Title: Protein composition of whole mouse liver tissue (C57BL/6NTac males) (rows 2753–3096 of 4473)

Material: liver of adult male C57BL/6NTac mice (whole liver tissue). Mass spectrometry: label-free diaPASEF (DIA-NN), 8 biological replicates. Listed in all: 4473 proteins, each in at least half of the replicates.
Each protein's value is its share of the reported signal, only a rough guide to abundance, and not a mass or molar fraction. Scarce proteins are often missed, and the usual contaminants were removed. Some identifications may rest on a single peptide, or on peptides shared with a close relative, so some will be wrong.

rank,gene,protein_name,share (ppm),found_in
2753,Srp54,Signal recognition particle subunit SRP54,27,8/8
2754,D17h6s53e,Uncharacterized protein C6orf47 homolog,27,7/8
2755,Prkab1,5'-AMP-activated protein kinase subunit beta-1,27,8/8
2756,Cideb,Lipid transferase CIDEB,26,8/8
2757,Fbl,rRNA 2'-O-methyltransferase fibrillarin,26,7/8
2758,Tmcc2,Transmembrane and coiled-coil domains protein 2,26,8/8
2759,Hsd3b7,3 beta-hydroxysteroid dehydrogenase type 7,26,7/8
2760,Gusb,Beta-glucuronidase,26,8/8
2761,Septin7,Septin-7,26,8/8
2762,Exosc6,Exosome complex component MTR3,26,8/8
2763,Kiaa1671,Uncharacterized protein KIAA1671,26,8/8
2764,Eif2s3x,"Eukaryotic translation initiation factor 2 subunit 3, X-linked",26,8/8
2765,Xylb,Xylulose kinase,26,8/8
2766,Pmpca,Mitochondrial-processing peptidase subunit alpha,26,8/8
2767,Tmem131,Transmembrane protein 131,26,8/8
2768,Sh3glb2,Endophilin-B2,26,8/8
2769,Slc25a1,"Tricarboxylate transport protein, mitochondrial",26,8/8
2770,Med15,Mediator of RNA polymerase II transcription subunit 15,26,8/8
2771,Fam83h,Protein FAM83H,26,8/8
2772,Dync1li1,Cytoplasmic dynein 1 light intermediate chain 1,26,8/8
2773,Sash3,SAM and SH3 domain-containing protein 3,26,8/8
2774,Nol12,Nucleolar protein 12,26,7/8
2775,Mrps22,Small ribosomal subunit protein mS22,26,8/8
2776,Tbc1d15,TBC1 domain family member 15,26,8/8
2777,Nipbl,Nipped-B-like protein,26,8/8
2778,Nsmce2,E3 SUMO-protein ligase NSE2,26,7/8
2779,Csde1,Cold shock domain-containing protein E1,26,8/8
2780,Agxt2,"Alanine--glyoxylate aminotransferase 2, mitochondrial",26,7/8
2781,Gabpb1,GA-binding protein subunit beta-1,26,8/8
2782,Usf2,Upstream stimulatory factor 2,26,8/8
2783,Selenok,Selenoprotein K,26,8/8
2784,Sncg,Gamma-synuclein,26,8/8
2785,Egflam,Pikachurin,26,7/8
2786,Selenoo,"Protein adenylyltransferase SelO, mitochondrial",26,8/8
2787,Cdc42ep5,Cdc42 effector protein 5,26,8/8
2788,Ndufaf5,"Arginine-hydroxylase NDUFAF5, mitochondrial",26,7/8
2789,Plg,Plasminogen,26,8/8
2790,Snx12,Sorting nexin-12,26,8/8
2791,Acot7,Cytosolic acyl coenzyme A thioester hydrolase,26,7/8
2792,Psmd5,26S proteasome non-ATPase regulatory subunit 5,26,8/8
2793,Hnrnpll,Heterogeneous nuclear ribonucleoprotein L-like,26,8/8
2794,Shpk,Sedoheptulokinase,26,8/8
2795,Kpna6/Kpna1,Importin subunit alpha-7,26,8/8
2796,Atl2,Atlastin-2,26,8/8
2797,Bcl10,B-cell lymphoma/leukemia 10,26,8/8
2798,Dcn,Decorin,26,8/8
2799,Tollip,Toll-interacting protein,26,8/8
2800,Slc39a14,Metal cation symporter ZIP14,26,8/8
2801,Ergic3,Endoplasmic reticulum-Golgi intermediate compartment protein 3,26,6/8
2802,Ccdc97,Coiled-coil domain-containing protein 97,26,8/8
2803,Aspg,60 kDa lysophospholipase,25,8/8
2804,Mocs3,Adenylyltransferase and sulfurtransferase MOCS3,25,4/8
2805,U2surp,U2 snRNP-associated SURP motif-containing protein,25,8/8
2806,Ehd4,EH domain-containing protein 4,25,5/8
2807,Chmp7,Charged multivesicular body protein 7,25,8/8
2808,Igfbp3,Insulin-like growth factor-binding protein 3,25,8/8
2809,Mtif3,"Translation initiation factor IF-3, mitochondrial",25,7/8
2810,Lsm5,U6 snRNA-associated Sm-like protein LSm5,25,8/8
2811,Abi2/Abi1,Abl interactor 2,25,8/8
2812,Meaf6,Chromatin modification-related protein MEAF6,25,8/8
2813,Nrdc,Nardilysin,25,8/8
2814,Supt5h,Transcription elongation factor SPT5,25,8/8
2815,Galt,Galactose-1-phosphate uridylyltransferase,25,8/8
2816,Cep170b,Centrosomal protein of 170 kDa protein B,25,8/8
2817,Nfia,Nuclear factor 1 A-type,25,8/8
2818,Steap4,Metalloreductase STEAP4,25,8/8
2819,Sh3bp1,SH3 domain-binding protein 1,25,7/8
2820,Mesd,LRP chaperone MESD,25,8/8
2821,Rpa2,Replication protein A 32 kDa subunit,25,7/8
2822,Nomo1,BOS complex subunit NOMO1,25,8/8
2823,Ess2,Splicing factor ESS-2 homolog,25,8/8
2824,Ccdc102a,Coiled-coil domain-containing protein 102A,25,8/8
2825,Nt5e,5'-nucleotidase,25,8/8
2826,Ufd1,Ubiquitin recognition factor in ER-associated degradation protein 1,25,6/8
2827,Rap1a/Rap1b,Ras-related protein Rap-1A,25,8/8
2828,Polr2c,DNA-directed RNA polymerase II subunit RPB3,25,8/8
2829,Tada3,Transcriptional adapter 3,25,8/8
2830,Golga1,Golgin subfamily A member 1,25,8/8
2831,Kri1,Protein KRI1 homolog,25,8/8
2832,Cyp51a1,Lanosterol 14-alpha demethylase,25,8/8
2833,Cav2,Caveolin-2,25,8/8
2834,Nin,Ninein,25,6/8
2835,Fggy,FGGY carbohydrate kinase domain-containing protein,25,7/8
2836,Psmb8,Proteasome subunit beta type-8,25,8/8
2837,P01680,Ig kappa chain V-IV region S107B,25,7/8
2838,Bccip,BRCA2 and CDKN1A-interacting protein,25,7/8
2839,Twsg1,Twisted gastrulation protein homolog 1,25,8/8
2840,Cep170,Centrosomal protein of 170 kDa,25,8/8
2841,Gspt2/Gspt1,Eukaryotic peptide chain release factor GTP-binding subunit ERF3B,25,7/8
2842,Mylk,"Myosin light chain kinase, smooth muscle",25,8/8
2843,Apeh,Acylamino-acid-releasing enzyme,25,8/8
2844,Cpt1a,"Carnitine O-palmitoyltransferase 1, liver isoform",25,7/8
2845,Hm13,Signal peptide peptidase,25,8/8
2846,Rab10,Ras-related protein Rab-10,25,8/8
2847,Ca8,Carbonic anhydrase-related protein,25,8/8
2848,Tmub1,Transmembrane and ubiquitin-like domain-containing protein 1,25,8/8
2849,Tcp11l2,T-complex protein 11-like protein 2,25,8/8
2850,Spart,Spartin,25,8/8
2851,Btd,Biotinidase,25,8/8
2852,Trip4,Activating signal cointegrator 1,25,8/8
2853,Fgd6,"FYVE, RhoGEF and PH domain-containing protein 6",25,8/8
2854,Eapp,E2F-associated phosphoprotein,25,8/8
2855,Ankrd46,Ankyrin repeat domain-containing protein 46,25,6/8
2856,Snrpd3,Small nuclear ribonucleoprotein Sm D3,24,8/8
2857,Ogfr,Opioid growth factor receptor,24,8/8
2858,Agrn,Agrin,24,8/8
2859,Erg,Transcriptional regulator ERG,24,8/8
2860,Smim20,Small integral membrane protein 20,24,8/8
2861,Coil,Coilin,24,4/8
2862,Inf2,Inverted formin-2,24,8/8
2863,Bloc1s1,Biogenesis of lysosome-related organelles complex 1 subunit 1,24,8/8
2864,Snap47,Synaptosomal-associated protein 47,24,8/8
2865,Cd93,Complement component C1q receptor,24,8/8
2866,Skic8,Superkiller complex protein 8,24,8/8
2867,Q8K039,Uncharacterized protein KIAA1143 homolog,24,8/8
2868,Paip2,Polyadenylate-binding protein-interacting protein 2,24,8/8
2869,Gabarapl1,Gamma-aminobutyric acid receptor-associated protein-like 1,24,8/8
2870,Znf428,Zinc finger protein 428,24,8/8
2871,Dpp3,Dipeptidyl peptidase 3,24,7/8
2872,Dync1h1,Cytoplasmic dynein 1 heavy chain 1,24,8/8
2873,Synj1,Synaptojanin-1,24,8/8
2874,Ngly1,Peptide-N(4)-(N-acetyl-beta-glucosaminyl)asparagine amidase,24,8/8
2875,Rere,Arginine-glutamic acid dipeptide repeats protein,24,7/8
2876,Ube2d3/Ube2d1/Ube2d2,Ubiquitin-conjugating enzyme E2 D3,24,8/8
2877,Pcdh12,Protocadherin-12,24,8/8
2878,Igkv7-33,Ig kappa chain V-I region S107A,24,5/8
2879,Ipo7,Importin-7,24,8/8
2880,Klf13,Krueppel-like factor 13,24,8/8
2881,Vwce,von Willebrand factor C and EGF domain-containing protein,24,8/8
2882,Rpl18a,Large ribosomal subunit protein eL20,24,7/8
2883,Ap2a1/Ap2a2,AP-2 complex subunit alpha-1,24,8/8
2884,Arih1,E3 ubiquitin-protein ligase ARIH1,24,8/8
2885,Taf7,Transcription initiation factor TFIID subunit 7,24,8/8
2886,Prpf18,Pre-mRNA-splicing factor 18,24,8/8
2887,Wbp4,WW domain-binding protein 4,24,8/8
2888,Man1a1,"Mannosyl-oligosaccharide 1,2-alpha-mannosidase IA",24,8/8
2889,Eif3l,Eukaryotic translation initiation factor 3 subunit L,24,8/8
2890,Ccdc22,Coiled-coil domain-containing protein 22,24,8/8
2891,Rasip1,Ras-interacting protein 1,24,7/8
2892,Hsd17b7,3-keto-steroid reductase/17-beta-hydroxysteroid dehydrogenase 7,24,8/8
2893,Ptpa,Serine/threonine-protein phosphatase 2A activator,24,8/8
2894,Fkbp4,Peptidyl-prolyl cis-trans isomerase FKBP4,24,8/8
2895,Mme,Neprilysin,24,8/8
2896,Ankrd17,Ankyrin repeat domain-containing protein 17,24,8/8
2897,Naa38,"N-alpha-acetyltransferase 38, NatC auxiliary subunit",24,8/8
2898,Cbr3,Carbonyl reductase [NADPH] 3,24,8/8
2899,Vps26a,Vacuolar protein sorting-associated protein 26A,24,7/8
2900,Gsr,"Glutathione reductase, mitochondrial",24,8/8
2901,Brd8,Bromodomain-containing protein 8,24,8/8
2902,Tspan7,Tetraspanin-7,24,8/8
2903,Pspc1,Paraspeckle component 1,24,7/8
2904,Ccdc186,Coiled-coil domain-containing protein 186,24,8/8
2905,H2-Aa,"H-2 class II histocompatibility antigen, A-B alpha chain",24,8/8
2906,Nmrk1,Nicotinamide riboside kinase 1,23,8/8
2907,Psmf1,Proteasome inhibitor PI31 subunit,23,8/8
2908,Thnsl2,Threonine synthase-like 2,23,8/8
2909,Itsn1,Intersectin-1,23,8/8
2910,Gp5,Platelet glycoprotein V,23,8/8
2911,Rbbp6,E3 ubiquitin-protein ligase RBBP6,23,8/8
2912,Washc3,WASH complex subunit 3,23,8/8
2913,Numa1,Nuclear mitotic apparatus protein 1,23,8/8
2914,Akr1b1,Aldo-keto reductase family 1 member B1,23,8/8
2915,Sipa1l3,Signal-induced proliferation-associated 1-like protein 3,23,8/8
2916,Hpse,Heparanase,23,8/8
2917,Vnn1,Pantetheinase,23,8/8
2918,Ngef,Ephexin-1,23,8/8
2919,Ctdp1,RNA polymerase II subunit A C-terminal domain phosphatase,23,8/8
2920,Ccdc51,Mitochondrial potassium channel,23,7/8
2921,Atic,Bifunctional purine biosynthesis protein ATIC,23,8/8
2922,L2hgdh,"L-2-hydroxyglutarate dehydrogenase, mitochondrial",23,8/8
2923,Rnf11,RING finger protein 11,23,8/8
2924,Ccpg1,Cell cycle progression protein 1,23,7/8
2925,Evl,Ena/VASP-like protein,23,8/8
2926,Nudt12,NAD-capped RNA hydrolase NUDT12,23,8/8
2927,Cacybp,Calcyclin-binding protein,23,8/8
2928,Ppil1,Peptidyl-prolyl cis-trans isomerase-like 1,23,8/8
2929,Sltm,SAFB-like transcription modulator,23,8/8
2930,Cops3,COP9 signalosome complex subunit 3,23,8/8
2931,Tgoln1,Trans-Golgi network integral membrane protein 1,23,8/8
2932,Cfd,Complement factor D,23,8/8
2933,Vasn,Vasorin,23,8/8
2934,Scfd1,Sec1 family domain-containing protein 1,23,8/8
2935,Cep350,Centrosome-associated protein 350,23,8/8
2936,F5,Coagulation factor V,23,8/8
2937,Tdo2,"Tryptophan 2,3-dioxygenase",23,8/8
2938,Emc8,ER membrane protein complex subunit 8,23,8/8
2939,Endod1,Endonuclease domain-containing 1 protein,23,7/8
2940,Mrpl46,Large ribosomal subunit protein mL46,23,8/8
2941,Tcea3,Transcription elongation factor A protein 3,23,8/8
2942,Nmral1,NmrA-like family domain-containing protein 1,23,8/8
2943,Map2k1/Map2k2,Dual specificity mitogen-activated protein kinase kinase 1,23,8/8
2944,Fv4,Retrovirus-related Env polyprotein from Fv-4 locus,23,8/8
2945,Rnaseh2a,Ribonuclease H2 subunit A,23,8/8
2946,Selenop,Selenoprotein P,23,8/8
2947,C4b,Complement C4-B,23,8/8
2948,Nup35,Nucleoporin NUP35,23,8/8
2949,Cd14,Monocyte differentiation antigen CD14,23,8/8
2950,Lnpep,Leucyl-cystinyl aminopeptidase,23,7/8
2951,Ecpas,Proteasome adapter and scaffold protein ECM29,23,7/8
2952,Necab1,N-terminal EF-hand calcium-binding protein 1,23,8/8
2953,Retnlg,Resistin-like gamma,23,8/8
2954,Gatad2b,Transcriptional repressor p66-beta,23,8/8
2955,Ltbp4,Latent-transforming growth factor beta-binding protein 4,23,8/8
2956,Osbpl8,Oxysterol-binding protein-related protein 8,23,8/8
2957,Sipa1,Signal-induced proliferation-associated protein 1,23,8/8
2958,Pds5b,Sister chromatid cohesion protein PDS5 homolog B,23,4/8
2959,Notch1,Neurogenic locus notch homolog protein 1,23,8/8
2960,Snrnp200,U5 small nuclear ribonucleoprotein 200 kDa helicase,22,7/8
2961,Resf1,Retroelement silencing factor 1,22,8/8
2962,Zfp36l1,mRNA decay activator protein ZFP36L1,22,8/8
2963,Abcc2,ATP-binding cassette sub-family C member 2,22,8/8
2964,Setd7,Histone-lysine N-methyltransferase SETD7,22,8/8
2965,Ntmt1,N-terminal Xaa-Pro-Lys N-methyltransferase 1,22,8/8
2966,Etf1,Eukaryotic peptide chain release factor subunit 1,22,8/8
2967,Thoc7,THO complex subunit 7 homolog,22,8/8
2968,Zc3h13,Zinc finger CCCH domain-containing protein 13,22,8/8
2969,Scarf2,Scavenger receptor class F member 2,22,8/8
2970,Hsd17b12,Very-long-chain 3-oxoacyl-CoA reductase,22,8/8
2971,Med28,Mediator of RNA polymerase II transcription subunit 28,22,8/8
2972,Creld1,Protein disulfide isomerase Creld1,22,7/8
2973,Rbm12,RNA-binding protein 12,22,7/8
2974,Kars1,Lysine--tRNA ligase,22,8/8
2975,Usp9x,Ubiquitin carboxyl-terminal hydrolase 9X,22,8/8
2976,Coq4,"Ubiquinone biosynthesis protein COQ4 homolog, mitochondrial",22,8/8
2977,Sde2,Splicing regulator SDE2,22,8/8
2978,Slc31a1,High affinity copper uptake protein 1,22,8/8
2979,Atg16l1,Autophagy-related protein 16-1,22,8/8
2980,Hsd17b11,Estradiol 17-beta-dehydrogenase 11,22,8/8
2981,Atf2,Cyclic AMP-dependent transcription factor ATF-2,22,8/8
2982,Ag2,Uncharacterized protein C11orf96 homolog,22,8/8
2983,Hsd17b2,Estradiol 17-beta-dehydrogenase 2,22,8/8
2984,Mafb,Transcription factor MafB,22,8/8
2985,Q80X32,UPF0461 protein C5orf24 homolog,22,8/8
2986,Fbln1,Fibulin-1,22,8/8
2987,Nopchap1,NOP protein chaperone 1,22,8/8
2988,Erf,ETS domain-containing transcription factor ERF,22,8/8
2989,Gab1,GRB2-associated-binding protein 1,22,8/8
2990,Ccser2,Serine-rich coiled-coil domain-containing protein 2,22,8/8
2991,Arpc2,Actin-related protein 2/3 complex subunit 2,22,7/8
2992,Ube2z,Ubiquitin-conjugating enzyme E2 Z,22,8/8
2993,Rpa3,Replication protein A 14 kDa subunit,22,8/8
2994,Acy3,N-acyl-aromatic-L-amino acid amidohydrolase (carboxylate-forming),22,8/8
2995,Msrb3,"Methionine-R-sulfoxide reductase B3, mitochondrial",22,8/8
2996,Prpf3,U4/U6 small nuclear ribonucleoprotein Prp3,22,8/8
2997,Eif4g2,Eukaryotic translation initiation factor 4 gamma 2,22,8/8
2998,Fkbpl,FK506-binding protein-like,22,8/8
2999,Tnpo1,Transportin-1,22,8/8
3000,Gnas,Guanine nucleotide-binding protein G(s) subunit alpha isoforms short,22,7/8
3001,Tns3,Tensin-3,22,8/8
3002,Dnajc19,Mitochondrial import inner membrane translocase subunit TIM14,22,8/8
3003,Mrpl1,Large ribosomal subunit protein uL1m,22,8/8
3004,Sacm1l,Phosphatidylinositol-3-phosphatase SAC1,22,7/8
3005,Ccdc167,Coiled-coil domain-containing protein 167,22,8/8
3006,Iars2,"Isoleucine--tRNA ligase, mitochondrial",22,8/8
3007,Cldn1,Claudin-1,22,8/8
3008,Dhx9,ATP-dependent RNA helicase A,22,8/8
3009,Borcs8,BLOC-1-related complex subunit 8,22,8/8
3010,Psmd3,26S proteasome non-ATPase regulatory subunit 3,22,8/8
3011,Gypc,Glycophorin-C,22,8/8
3012,Rpl22l1,Ribosomal protein eL22-like 1,22,7/8
3013,Lyrm4,LYR motif-containing protein 4,22,7/8
3014,Gpc4,Glypican-4,22,8/8
3015,Sdhc,"Succinate dehydrogenase cytochrome b560 subunit, mitochondrial",22,8/8
3016,Nup93,Nuclear pore complex protein Nup93,22,8/8
3017,Gpd2,"Glycerol-3-phosphate dehydrogenase, mitochondrial",22,7/8
3018,Zscan26,Zinc finger and SCAN domain-containing protein 26,22,6/8
3019,Taf10,Transcription initiation factor TFIID subunit 10,21,8/8
3020,Ids,Iduronate 2-sulfatase,21,8/8
3021,Lsm1,U6 snRNA-associated Sm-like protein LSm1,21,8/8
3022,Ank3,Ankyrin-3,21,8/8
3023,Ark2n,Protein ARK2N,21,8/8
3024,Arhgef17,Rho guanine nucleotide exchange factor 17,21,8/8
3025,Cd48,CD48 antigen,21,8/8
3026,Gpihbp1,Glycosylphosphatidylinositol-anchored high density lipoprotein-binding protein 1,21,8/8
3027,Pdzd8,PDZ domain-containing protein 8,21,8/8
3028,Nop53,Ribosome biogenesis protein NOP53,21,8/8
3029,Htra2,"Serine protease HTRA2, mitochondrial",21,8/8
3030,Ada,Adenosine deaminase,21,8/8
3031,D8Ertd738e,Leydig cell tumor 10 kDa protein homolog,21,7/8
3032,Oxsm,"3-oxoacyl-[acyl-carrier-protein] synthase, mitochondrial",21,8/8
3033,Atf7,Cyclic AMP-dependent transcription factor ATF-7,21,8/8
3034,Ncoa2,Nuclear receptor coactivator 2,21,8/8
3035,Cdkn2aipnl,CDKN2AIP N-terminal-like protein,21,8/8
3036,Pbxip1,Pre-B-cell leukemia transcription factor-interacting protein 1,21,8/8
3037,Anapc13,Anaphase-promoting complex subunit 13,21,8/8
3038,Napsa,Napsin-A,21,5/8
3039,Tpbgl,Trophoblast glycoprotein-like,21,8/8
3040,Fam98b,Protein FAM98B,21,8/8
3041,Slc25a10,Mitochondrial dicarboxylate carrier,21,7/8
3042,Mocs1,Molybdenum cofactor biosynthesis protein 1,21,8/8
3043,Mepce,7SK snRNA methylphosphate capping enzyme,21,8/8
3044,Pde4dip,Myomegalin,21,8/8
3045,Cpq,Carboxypeptidase Q,21,7/8
3046,Cd300ld3,CMRF35-like molecule 3,21,8/8
3047,Mrpl23,Large ribosomal subunit protein uL23m,21,8/8
3048,Mrpl37,Large ribosomal subunit protein mL37,21,8/8
3049,Atp6v1h,V-type proton ATPase subunit H,21,7/8
3050,Tmem19,Transmembrane protein 19,21,8/8
3051,Telo2,Telomere length regulation protein TEL2 homolog,21,8/8
3052,Shc1,SHC-transforming protein 1,21,8/8
3053,Ddc,Aromatic-L-amino-acid decarboxylase,21,7/8
3054,Vat1,Synaptic vesicle membrane protein VAT-1 homolog,21,8/8
3055,Acaca,Acetyl-CoA carboxylase 1,21,7/8
3056,Polr2a,DNA-directed RNA polymerase II subunit RPB1,21,8/8
3057,Glcci1,Glucocorticoid-induced transcript 1 protein,21,8/8
3058,Ggcx,Vitamin K-dependent gamma-carboxylase,21,7/8
3059,Cacna2d1,Voltage-dependent calcium channel subunit alpha-2/delta-1,21,8/8
3060,Dcaf11,DDB1- and CUL4-associated factor 11,21,8/8
3061,Usp47,Ubiquitin carboxyl-terminal hydrolase 47,21,7/8
3062,Ttyh2,Protein tweety homolog 2,21,7/8
3063,Ap2m1,AP-2 complex subunit mu,20,7/8
3064,Vasp,Vasodilator-stimulated phosphoprotein,20,8/8
3065,Pilra,Paired immunoglobulin-like type 2 receptor alpha,20,7/8
3066,Brd9,Bromodomain-containing protein 9,20,8/8
3067,Lrrc25,Leucine-rich repeat-containing protein 25,20,8/8
3068,Ifnar2,Interferon alpha/beta receptor 2,20,8/8
3069,Alyref2,Aly/REF export factor 2,20,8/8
3070,Crcp,DNA-directed RNA polymerase III subunit RPC9,20,8/8
3071,Tmem230,Transmembrane protein 230,20,8/8
3072,Rdh11,Retinol dehydrogenase 11,20,8/8
3073,Strap,Serine-threonine kinase receptor-associated protein,20,8/8
3074,Etv6,Transcription factor ETV6,20,8/8
3075,Saal1,Protein SAAL1,20,7/8
3076,Manbal,Protein MANBAL,20,8/8
3077,Rprd2,Regulation of nuclear pre-mRNA domain-containing protein 2,20,8/8
3078,Cnot3,CCR4-NOT transcription complex subunit 3,20,8/8
3079,Sh3pxd2a,SH3 and PX domain-containing protein 2A,20,7/8
3080,Polr1d,DNA-directed RNA polymerases I and III subunit RPAC2,20,8/8
3081,Hip1r,Huntingtin-interacting protein 1-related protein,20,7/8
3082,Tpmt,Thiopurine S-methyltransferase,20,7/8
3083,Lurap1l,Leucine rich adaptor protein 1-like,20,8/8
3084,Rilpl1,RILP-like protein 1,20,8/8
3085,Uchl5,Ubiquitin carboxyl-terminal hydrolase isozyme L5,20,8/8
3086,Ing3,Inhibitor of growth protein 3,20,8/8
3087,Emc4,ER membrane protein complex subunit 4,20,8/8
3088,Afg3l2,Mitochondrial inner membrane m-AAA protease component AFG3L2,20,8/8
3089,Srgap2,SLIT-ROBO Rho GTPase-activating protein 2,20,8/8
3090,Naxd,ATP-dependent (S)-NAD(P)H-hydrate dehydratase,20,8/8
3091,Dnajc7,DnaJ homolog subfamily C member 7,20,7/8
3092,Q149G0,UPF0561 protein C2orf68 homolog,20,8/8
3093,Ablim1,Actin-binding LIM protein 1,20,8/8
3094,Foxj3,Forkhead box protein J3,20,8/8
3095,Gart,Trifunctional purine biosynthetic protein adenosine-3,20,7/8
3096,Blvra,Biliverdin reductase A,20,8/8